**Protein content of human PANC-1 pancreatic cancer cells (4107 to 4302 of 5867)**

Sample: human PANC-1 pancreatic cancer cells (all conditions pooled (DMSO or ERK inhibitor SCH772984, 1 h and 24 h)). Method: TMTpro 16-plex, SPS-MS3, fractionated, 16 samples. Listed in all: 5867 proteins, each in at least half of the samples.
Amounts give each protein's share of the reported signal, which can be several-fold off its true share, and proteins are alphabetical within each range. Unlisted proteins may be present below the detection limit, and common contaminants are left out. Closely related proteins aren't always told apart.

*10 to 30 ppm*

• ABCB8
• ADGRG6
• ADPRH
• AGFG2
• AHR
• AJUBA
• ALG8
• ALG9
• ALKBH6
• ANKRD39
• ARGLU1
• ARHGEF6
• ARIH2
• ARL6IP4
• ATN1
• B3GNT7
• BNIP2
• BOLA3
• BORCS6
• C1orf198
• C5orf24
• CCDC150
• CCNA2
• CDC42EP4
• CDK4
• CIAO2B
• CLCN7
• CLEC16A
• CLGN
• CLIP4
• CMC4
• CNOT7
• COL1A1
• COMMD8
• COQ9
• CROT
• CTH
• CTU2
• DDX49
• DHRS4
• DMXL2
• DNAJB14
• DR1
• DUS2
• ELL
• EMC2
• EMC9
• EMSY
• EREG
• F8A1
• FRMD8
• FYTTD1
• GEMIN2
• GGA2
• GLTP
• GNG5/GNG5B
• GOLM2
• GPN1
• GPN3
• GTF2A1
• HDAC8
• HLA-E
• HPF1
• ICMT
• INTS15
• INTS6
• INTS9
• IPO13
• KAT8
• KCTD10
• KIF13A
• KLHL4
• KRIT1
• LOXL2
• LRP11
• LYN
• MACROH2A2
• MAP3K2
• MARS2
• MCUR1
• MECR
• MED25
• MED27
• METTL14
• METTL16
• MGAT2
• MINDY3
• MLPH
• MMADHC
• MPHOSPH6
• MRM3
• MRPS24
• MRTFA
• MTX3
• MYL1/MYL3
• NAT14
• NCOA2
• NDUFB3
• NDUFC1
• NDUFS7
• NEBL
• NEDD4L
• NFRKB
• NIT1
• NSMCE3
• NUDT16
• OMA1
• OPA3
• ORC1
• PARL
• PDRG1
• PGRMC2
• PIK3R1
• PIP4K2A
• PLP2
• PMS1
• PNKP
• PNPLA2
• POLR2D
• POLR3G
• PPCDC
• PPP1R12C
• PROCR
• PRPF39
• PTGR3
• PTPN9
• R3HDM1
• RAB6D/RAB6C
• RELCH
• RGS20
• RIOK3
• RLIG1
• RMND1
• RPF1
• RPP25
• RPP38
• RPS19BP1
• RPUSD4
• RSL24D1
• RSRC2
• SASS6
• SCML2
• SCRN2
• SGF29
• SIAE
• SIRT3
• SLC25A15
• SLC25A35
• SLC35E1
• SLC39A10
• SMAD4
• SMC5
• SMYD3
• SNF8
• SNIP1
• SPIN1
• SPRY4
• STEEP1
• STX18
• SURF1
• SYVN1
• TAF12
• TANK
• TBCEL
• TCIRG1
• TFAP2A/TFAP2E
• TGFBRAP1
• THAP12
• TIMM10B
• TLK2
• TM9SF1
• TMEM9
• TONSL
• TOR3A
• TRIM26
• TSC1
• TTC39C
• TTC9C
• TTN
• TWNK
• UBAP1
• UCKL1
• UIMC1
• USF2
• USP3
• UTP23
• VPS25
• WBP4
• WDR47
• ZC3H13
• ZFAND6
• ZMAT2
• ZNF24
• ZNF579
• ZNF644
• ZRSR2/ZRSR2P1